Sus scrofa RPS23 Small ribosomal subunit protein uS12

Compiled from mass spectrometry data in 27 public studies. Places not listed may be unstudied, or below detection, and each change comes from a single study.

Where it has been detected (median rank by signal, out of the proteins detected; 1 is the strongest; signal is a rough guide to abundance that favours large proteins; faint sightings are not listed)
• stomach fundus: no. 98 of 2400 (1 study)
• pancreas: no. 200 of 6500 (2 studies, 29 to 370)
• cecum: no. 160 of 3500 (1 study)
• pancreatic ductal organoids: no. 370 of 8300 (1 study)
• muscle satellite cells: no. 270 of 2700 (1 study)
• proximal colon: no. 330 of 3500 (1 study)
• stomach pylorus: no. 320 of 3000 (1 study)
• duodenum: no. 410 of 3500 (1 study)
• distal colon: no. 420 of 3200 (1 study)
• peripheral blood mononuclear cells: no. 400 of 2800 (1 study)
• artery: no. 550 of 2100 (1 study)
• liver: no. 740 of 3700 (2 studies, 610 to 880)
• jejunum (Sus scrofa domesticus with Porcine epidemic diarrhea virus): no. 450 of 1300 (1 study)
• IPEC-J2 cells: no. 580 of 2000 (1 study)
• IPEC-J2 cells (Sus scrofa with Salmonella enterica): no. 600 of 2100 (1 study)
• right atrium: no. 1000 of 5200 (1 study)
• lung: no. 1100 of 6100 (1 study)
• left ventricle: no. 1000 of 5000 (1 study)
• small intestine submucosa: no. 520 of 1300 (1 study)
• skeletal muscle (thigh): no. 630 of 1700 (1 study)
• ileum: no. 880 of 3300 (1 study)
• skeletal muscle (upper arm): no. 610 of 1600 (1 study)
• jejunum: no. 570 of 1300 (1 study)
• right ventricle: no. 1100 of 5000 (1 study)
• left atrium: no. 1200 of 5200 (1 study)
• skeletal muscle: no. 700 of 1800 (2 studies, 570 to 840)
• triceps brachii muscle: no. 550 of 950 (1 study)
• liver: no. 720 of 1500 (1 study)
• kidney: no. 1200 of 3300 (1 study)
• granulosa cells: no. 1400 of 3700 (2 studies, 1000 to 1800)
• heart left ventricle: no. 1400 of 3500 (1 study)
• breast: no. 1100 of 2200 (1 study)
• vocal fold: no. 980 of 1600 (1 study)
• jejunum: no. 1500 of 3500 (1 study)
• airway leukocytes: no. 1300 of 2400 (1 study)
• lung: no. 1900 of 4600 (1 study)
• heart: no. 1200 of 1700 (1 study)
• cerebral cortex: no. 2700 of 4600 (1 study)
• caudate nucleus: no. 3200 of 5100 (1 study)
• endometrium: no. 3400 of 5100 (1 study)
• anterior pituitary cells: no. 3900 of 6400 (1 study)

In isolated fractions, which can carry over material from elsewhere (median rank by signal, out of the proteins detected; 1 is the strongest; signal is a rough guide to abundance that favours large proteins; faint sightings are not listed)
• artery, decellularized extracellular matrix: no. 130 of 2400 (1 study)

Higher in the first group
• postnatal day 3 vs adult — liver microsomes of Göttingen minipigs — 1.6× (n=4)
• postnatal day 1 vs adult — liver microsomes of Göttingen minipigs — 1.6× (n=4)
• Duchenne muscular dystrophy model (DMD exon 52 deletion) vs wild type — skeletal muscle (tibialis cranialis) of 3.5-month-old pigs — 2.1× (n=3)